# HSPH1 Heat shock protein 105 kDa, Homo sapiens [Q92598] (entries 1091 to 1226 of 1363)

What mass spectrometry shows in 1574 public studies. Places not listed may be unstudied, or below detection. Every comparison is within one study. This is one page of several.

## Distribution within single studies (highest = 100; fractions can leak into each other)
  RS4;11 cells 100, PL-21 cells 83, SIG-M5 cells 76, SKM-1 cells 65, down to ME-1 cells 18
  SH-4 cells 100, SK-MEL-1 cells 92, A375 cells 86, G-361 cells 74, down to RPMI-7951 cells 50
  ALL-SIL cells 100, TANOUE cells 20, MOLT-17 cells 19, SEM cells 18, down to MHH-CALL-4 cells 4
  KYSE-270 cells 100, TT cells 83, SU.86.86 cells 43, COR-L24 cells 32
  Hs 766T cells 100, MIA PaCa-2 cells 65, AsPC-1 cells 48, PL45 cells 36
  fractions of trophectoderm stem cells: whole 100, extracellular vesicles 83, nanovesicles 36
  HCT116 cells 100, U2OS cells 83, HEK293T cells 77, RPE1 cells 57
  PH5CH hepatocytes 100, Huh7 cells 91, HuH-6 cells 72, SNU-182 cells 69, down to PLC/PRF/5 cells 31
  SK-MEL-147 cells 100, A431 cells 89, LPS141 cells 71, MCF7 cells 65, down to K562 cells 48
  pancreatic cancer cell lines culture medium 100, colorectal cancer cell lines culture medium 74, cancer-associated fibroblasts culture medium 61, lung cancer cell lines culture medium 57
  SW1990 cells 100, PANC-1 cells 96, AsPC-1 cells 86, MIA PaCa-2 cells 73, down to Panc 10.05 cells 50
  A549 cells 100, HepG2 cells 64, MCF7 cells 56, HEK293 cells 46, down to LNCaP cells 16
  PH5CM-LTb1 cells 100, PH5CH-LTm cells 87, PH5CH cells 74, Huh7 cells 68, down to PLC/PRF/5 cells 23
  GIN31 cells 100, GIN28 cells 77, GIN8 cells 52, astrocytes 32
  GIN28 cells membranes 100, GIN31 cells membranes 85, GIN8 cells membranes 52, astrocytes membranes 41
  PANC-1 cells 100, PANC-1 and stellate cell co-culture 98, pancreatic stellate cells 17
  PANC-1 cells 100, PANC-1 and stellate cell co-culture 90, pancreatic stellate cells 41
  ES-2 cells 100, JHOC-5 cells 70, A2780 cells 69, CaOV3 cells 68, down to OVSAHO cells 37
  bone marrow reticulocytes 100, reticulocytes 63, red blood cells 26
  fractions of neural stem cells: cytosol 100, whole 90, nucleus 40
  NOMO-1 cells 100, K562 cells 27, MOLM-16 cells 27
  fractions of HEK293T cells: whole 100, microsomes 81, SEC61b-positive ER membrane vesicles 55

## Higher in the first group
  human 22Rv1 prostate cancer cells | PeS-9 (4 µM, 48 h) vs DMSO vehicle | 1.8x (n=3)
  human A375 melanoma cells | auranofin vs untreated control | 1.5x (n=3)
  human A549 cells | NS1 G184R vs NS1 G184 virus (F103/M106 background) | 2.5x (n=6)
  human A549 cells | NS1 G184R vs NS1 G184 virus (dsRNA-binding mutant, F103/M106 background) | 2.1x (n=6)
  adrenal gland tissue from children | adrenocortical tumour vs normal adrenal tissue | 1.6x (n=32)
  primary B cells isolated from human peripheral blood and cultured | EBV infection (2 days) vs uninfected | 2.6x (n=3)
  primary B cells isolated from human peripheral blood and cultured | EBV infection (4 days) vs uninfected | 2.8x (n=3)
  primary B cells isolated from human peripheral blood and cultured | EBV infection (7 days) vs uninfected | 2.3x (n=3)
  primary B cells isolated from human peripheral blood and cultured | EBV infection (14 days) vs uninfected | 1.8x (n=3)
  primary B cells isolated from human peripheral blood and cultured | EBV infection (28 days) vs uninfected | 1.9x (n=3)
  human BEAS-2B bronchial epithelial cells | 5 µM sodium arsenite (24 h) vs untreated | 1.8x (n=9)
  surgically resected breast tissue from patients with triple-negative breast cancer | triple-negative breast tumor vs matched adjacent non-tumor tissue | 3.4x (n=9)
  human Caco-2 cells | TNFa-mix vs untreated | 1.6x (n=6)
  human Calu-3 cells | SARS-CoV-2 infection (24 h) vs mock | 1.6x (n=3)
  human CD4+ T cells isolated from peripheral blood | anti-CD3/CD28 activation (12 h) vs unstimulated | 2.2x (n=3)
  human CD8+ T cells isolated from peripheral blood | anti-CD3/CD28 activation with IL-2 (24 h) vs unstimulated | 3x (n=3)
  primary chronic lymphocytic leukemia B cells from peripheral blood of patients, cultured ex vivo | 48 h after BCR stimulation vs before stimulation | 1.8x (n=6)
  primary chronic lymphocytic leukemia B cells from peripheral blood of patients, cultured ex vivo | 96 h after BCR stimulation vs before stimulation | 2.6x (n=6)
  formalin-fixed paraffin-embedded tissue from colorectal cancer patients | primary colorectal cancer tumour vs normal colon tissue | 5.4x (n=16)
  colon tissue of patients with metastatic colorectal cancer | primary colorectal carcinoma vs normal adjacent mucosa | 4.9x (n=4)
  colon tissue from colorectal cancer patients | colorectal cancer tumor vs adjacent normal tissue | 2.3x (n=45)
  colorectal carcinoma tissue vs colorectal adenoma tissue | colorectal cancer vs adenoma | 1.5x (n=30)
  colorectal adenocarcinoma tissue of colorectal cancer patients vs colonic mucosa of colorectal cancer patients | colorectal adenocarcinoma vs matched benign colonic mucosa | 2.9x (n=15)
  human cultured cell line | 17-AAG vs DMSO, in wild-type cells | 2.3x (n=3)
  human cultured cell line | 17-AAG vs DMSO, in CHIP knockout cells | 2.4x (n=3)
  human neocortex-derived neuroepithelial stem cell cultures | 30 days of differentiation vs undifferentiated stem cells | 1.9x (n=3)
  human neocortex-derived neuroepithelial stem cell cultures | 60 days of differentiation vs undifferentiated stem cells | 1.6x (n=3)
  pan-cytokeratin-positive keratinocytes laser-microdissected from FFPE skin biopsies of people | toxic epidermal necrolysis vs healthy skin | 2.2x (n=5)
  esophageal biopsies from people | active eosinophilic esophagitis vs controls without active disease | 2x (n=15)
  microdissected parenchymal regions of pancreas from pancreatic ductal adenocarcinoma patients | neoplastic parenchyma vs histologically healthy acinar parenchyma | 2.4x (n=9)
  human HCT116 cells with auxin-inducible degron-tagged UPF1 | auxin-induced UPF1 depletion (24 h) vs DMSO | 1.6x (n=4)
  urea-soluble insoluble fraction of human HEK293 cells transfected with huntingtin exon 1 constructs | Httex1 72Q-GFP vs GFP alone | 4.8x (n=3)
  human HEK293T cells | chronic heat stress 39 °C for 1 day vs 37 °C, wild type | 1.6x (n=3)
  human HEK293T cells | chronic heat stress 39 °C for 4 days vs 37 °C, Hsp90α knockout | 1.6x (n=3)
  human HEK293T cells | miR-34a vs negative control siRNA | 1.5x (n=5)
  human HEK293T cells | abasic-modified miR-34a vs negative control siRNA | 2.3x (n=5)
  human HEK293T cells | MG132 vs DMSO in complete medium | 2.6x (n=4)
  human HEK293T cells | MG132 vs DMSO in cysteine-free medium | 2.1x (n=4)
  lysosomes purified from human HEK293T cells | LYSET knockout vs wild type | 1.6x (n=3)
  human HFF-1 foreskin fibroblasts | HCMV infection (72 h) vs mock, in wild-type cells | 1.8x (n=4)
  human HFF-1 foreskin fibroblasts | HCMV infection (72 h) vs mock, in ZAP knockout cells | 1.9x (n=4)
  human HT-1080 fibrosarcoma cells | elesclomol with CuCl2 vs vehicle (DMSO) | 3.7x (n=3)
  human HT-1080 cells | PSTK knockout vs wild type, both treated with BSO | 1.7x (n=5)
  human HT-1080 cells | BSO vs untreated, in PSTK knockout cells | 1.5x (n=5)
  human HT-29 colorectal adenocarcinoma cells | 25 µM mitragynine (24 h) vs DMSO vehicle | 1.6x (n=5)
  human Huh7 hepatoma cells | MERS-CoV infection (24 h) vs mock | 1.3x (n=3)
  human Huh7 hepatoma cells | SARS-CoV infection (24 h) vs mock | 1.5x (n=3)
  human Huh7 hepatoma cells | SARS-CoV infection (48 h) vs mock | 1.5x (n=3)
  proliferative early-passage human IMR90 lung fibroblasts | DMAG-17 (3 days) vs untreated | 2.1x (n=3)
  human induced pluripotent stem cells 201B7 vs human dermal fibroblasts HDF1388 in culture | iPSC 201B7 vs parental dermal fibroblasts | 2.2x (n=3)
  human ChiPS4 induced pluripotent stem cells | ML792 (400 nM, 48 h) vs DMSO vehicle | 2.1x (n=4)
  infrarenal abdominal aorta tissue from human adults | aneurysm tissue without thrombus vs control aorta | 2.2x (n=5)
  laser-microdissected inner epidermis (excluding stratum corneum) of human skin biopsies | lesional vs non-lesional skin of psoriasis patients | 2.1x (n=8)
  laser-microdissected inner epidermis (excluding stratum corneum) of human skin biopsies | lesional psoriasis skin vs healthy control skin | 2x (n=8)
  intestinal biopsies (ileum or colon) from newly diagnosed, treatment-naive patients and healthy controls | Crohn's disease vs healthy control | 1.9x (n=67)
  human induced pluripotent stem cells differentiated into keratinocytes in culture | passage 0 vs day 17 of differentiation | 1.6x (n=5)
  macrophages differentiated from human induced pluripotent stem cells | IL-4 (48 h) vs untreated | 1.9x (n=3)
  human NGN3-inducible iPSC-derived neurons (NGN3m line) differentiated in culture | day 1 vs day 0 of doxycycline-induced NGN3 differentiation | 1.8x (n=3)
  human Jurkat T cells | C646 (20 µM) vs DMSO | 2.2x (n=3)
  human K029A melanoma cells | chronic BRAF-inhibitor resistant vs parental, both DMSO-treated | 1.4x (n=3)
  lysosomes isolated by Lyso-IP from human K562 CRISPRi cells (total lysosomal extract) | ATP6V1E1 knockdown vs non-targeting control | 1.6x (n=3)
  human K562 chronic myeloid leukemia cells and their imatinib-resistant derivative ImR | imatinib-resistant ImR vs parental K562, both drug-free | 1.3x (n=4)
  adjacent non-tumour kidney tissue from patients with chromophobe renal cell carcinoma | chromophobe renal cell carcinoma tumour vs adjacent healthy kidney tissue | 2.3x (n=10)
  kidney organoids differentiated from human induced pluripotent stem cells | day 34 vs day 22 of differentiation | 1.5x (n=3)
  liver tissue from patients with hepatocellular carcinoma | hepatocellular carcinoma tumor vs adjacent non-tumor tissue | 2.7x (n=124)
  liver tissue of hepatocellular carcinoma patients | hepatocellular carcinoma tumor vs matched adjacent non-tumor tissue | 1.9x (n=8)
  liver tissue of patients with metastatic colorectal cancer vs colon tissue of patients with metastatic colorectal cancer | liver metastasis vs normal adjacent colon mucosa | 5.1x (n=4)
  immune cell-depleted cell pellets (tumor, hepatocyte and stromal cells) from liver tissue of patients with hepatocellular carcinoma | hepatocellular carcinoma tumor vs adjacent non-tumorous liver | 2x (n=29)
  RIPA-soluble protein fraction of human liver tissue | severe alcohol-related hepatitis vs healthy liver | 1.8x (n=11)
  membrane proteins from human lung adenocarcinoma cell lines | CL1-5 cell line vs CL1-0 cell line | 1.7x (n=3)
  early-stage non-small cell lung cancer tumours | squamous cell carcinoma vs adenocarcinoma | 1.3x (n=32)
  early-stage non-small cell lung cancer tumours | large cell neuroendocrine carcinoma vs adenocarcinoma | 1.3x (n=10)
  laser-microdissected cells from FFPE lymph node tissue of a patient with composite lymphoma | classical Hodgkin lymphoma cells vs germinal centre B cells | 3.2x (n=4, technical repeats)
  laser-microdissected cells from FFPE lymph node tissue of a patient with composite lymphoma | classical Hodgkin lymphoma cells vs small lymphocytic lymphoma cells | 3.7x (n=4, technical repeats)
  monocyte-derived myeloid cells from healthy human blood donors vs monocytes from healthy human blood donors | M1 macrophages vs monocytes | 3.1x (n=3)
  monocyte-derived myeloid cells from healthy human blood donors vs monocytes from healthy human blood donors | M2 macrophages vs monocytes | 4.2x (n=3)
  human macrophages cultured on type I collagen | M2a vs M1 polarization, both in 2D culture | 3.7x (n=2)
  IL-2 expanded human MAIT cells isolated from blood and cultured | stimulation (anti-CD3/CD28, IL-12, IL-18, 18 h) vs IL-2 only | 1.7x (n=4)
  human MCF-7 breast cancer cells | FGF2 (24 h) vs control | 1.9x (n=3)
  human MCF-7 breast cancer cells | FGF4 (24 h) vs control | 1.8x (n=3)
  human MDA-MB-435 cells | CPYPP (10 µM, 24 h) vs untreated | 3.5x (n=2)
  primary human myotubes differentiated in culture from skeletal muscle myoblasts in serum-free medium | IGF1 supplementation vs none, day 3 of differentiation | 1.5x (n=4)
  naive T cells from human blood, rested in culture for 24 h | PS-341 (bortezomib, 24 h) vs untreated | 2.1x (n=3)
  cytosol of neutrophils from human blood | neutrophils from G-CSF-treated donors vs healthy donors | 9.5x (n=3)
  human OPM2 multiple myeloma cells | 3 nM carfilzomib (16 h) vs DMSO | 1.7x (n=3)
  formalin-fixed paraffin-embedded pancreas tissue from people | acinar cell carcinoma vs normal | 3x (n=9)
  formalin-fixed paraffin-embedded pancreas tissue from people | pancreatoblastoma vs normal | 2.5x (n=9)
  formalin-fixed paraffin-embedded pancreas tissue from people | pancreatic ductal adenocarcinoma vs normal | 5.1x (n=9)
  laser-microdissected cells from formalin-fixed prostate tissue of a patient with signet ring cell carcinoma | signet ring carcinoma cells vs non-cancerous epithelial cells | 2x (n=3)
  human induced pluripotent stem cell-derived retinal pigment epithelium monolayers | 12 h after enzymatic dissociation vs undissociated monolayer | 1.6x (n=3)
  human induced pluripotent stem cell-derived retinal pigment epithelium monolayers | 48 h after enzymatic dissociation vs undissociated monolayer | 1.9x (n=3)
  full-thickness skin biopsies from leg wounds of healthy older adults | 2 days after wounding vs 1 day after wounding | 1.3x (n=14)
  full-thickness skin biopsies from leg wounds of healthy older adults | 7 days after wounding vs 1 day after wounding | 1.8x (n=14)
  formalin-fixed paraffin-embedded soft tissue sarcoma tumours from patients | leiomyosarcoma vs undifferentiated pleomorphic sarcoma | 1.6x (n=10)
  formalin-fixed paraffin-embedded soft tissue sarcoma tumours from patients | synovial sarcoma vs undifferentiated pleomorphic sarcoma | 1.9x (n=8)
  in vitro stimulated primary human T cells | chronic vs acute stimulation at day 8 | 1.8x (n=3)
  chromatin fraction of human U2OS cells | H2O2 (20 min) vs untreated | 1.6x (n=4)
  chromatin fraction of human U2OS cells | H2O2 (60 min) vs untreated | 2.6x (n=4)
  uterine fibroid tissue from women undergoing surgery vs uterine myometrium tissue from women undergoing surgery for uterine fibroids | fibroid vs myometrium | 1.4x (n=39)
  human VCaP prostate cancer cells after 2 days in hormone-deprived medium | 1 nM R1881 for 28 h vs DMSO | 1.5x (n=3)

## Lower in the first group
  human 22Rv1 prostate cancer cells vs human RWPE-1 benign prostate epithelial cells | 22Rv1 prostate cancer cells vs benign RWPE-1 cells, both in MEM | 2.9x (n=3)
  human A549 lung adenocarcinoma cells | dexamethasone (1 µM, 48 h) vs untreated | 1.6x (n=4)
  human A673 Ewing sarcoma cells with doxycycline-inducible EWSR1-FLI1 shRNA | doxycycline-induced EWSR1-FLI1 knockdown vs untreated | 1.5x (n=3)
  human acute myeloid leukaemia cells | TGS1 knockdown vs control shRNA | 1.5x (n=3)
  chronically stimulated human primary CD8+ T cells expanded in culture | TWS119 (7 µmol/L) vs DMSO | 1.8x (n=3)
  human cerebral organoids derived from stem cells | day 25 vs day 0 of differentiation | 1.3x (n=4)
  human neural stem cells differentiated in culture for 14 days vs human neural stem cells in culture | 14 days of differentiation (PBS) vs undifferentiated | 1.8x (n=3)
  embryoid bodies differentiated from human H9 embryonic stem cells vs human H9 embryonic stem cells | embryoid body differentiation vs undifferentiated stem cells | 1.3x (n=3)
  human EW-22 Ewing sarcoma cells with doxycycline-inducible EWSR1-FLI1 shRNA | doxycycline-induced EWSR1-FLI1 knockdown vs untreated | 1.5x (n=3)
  human EW-7 Ewing sarcoma cells with doxycycline-inducible EWSR1-FLI1 shRNA | doxycycline-induced EWSR1-FLI1 knockdown vs untreated | 1.9x (n=3)
  laser-microdissected epithelial cells from human fallopian tube lesions and high-grade serous carcinoma | STIL vs FOXJ1-negative epithelium | 2.2x (n=8)
  culture medium of human HaCaT keratinocytes | V8 protease (24 h) vs vehicle control | 1.7x (n=5)
  human HCC827 lung adenocarcinoma cells | gefitinib-resistant HCC827/GR vs parental HCC827 | 1.8x (n=3)
  human HEK293 cells | MRPS27 knockout vs wild type | 2x (n=4)